**Homo sapiens PSG11 (Pregnancy-specific beta-1-glycoprotein 11)**

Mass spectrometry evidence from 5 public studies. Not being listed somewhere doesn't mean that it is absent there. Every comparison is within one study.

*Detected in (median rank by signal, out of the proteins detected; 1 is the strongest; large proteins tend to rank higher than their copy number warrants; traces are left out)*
  placenta [#380 of 2500 (1 study)]

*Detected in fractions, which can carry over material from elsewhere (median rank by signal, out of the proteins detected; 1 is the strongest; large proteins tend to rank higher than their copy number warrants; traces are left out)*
  SW480 cells, culture medium [#990 of 5100 (1 study)]

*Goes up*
  about 31-33 weeks vs about 20 weeks of gestation — albumin-depleted amniotic fluid from pregnant women — 2.6-fold (n=7)
  about 31-33 weeks vs about 26 weeks of gestation — albumin-depleted amniotic fluid from pregnant women — 2.3-fold (n=7)
  third trimester vs first trimester, unassisted conception — blood plasma of women with a live birth after infertility — 13-fold (n=4)
  GRASP55 knockout vs wild type — secreted proteins in culture medium of human WI-26 fibroblasts — 2.8-fold (n=4)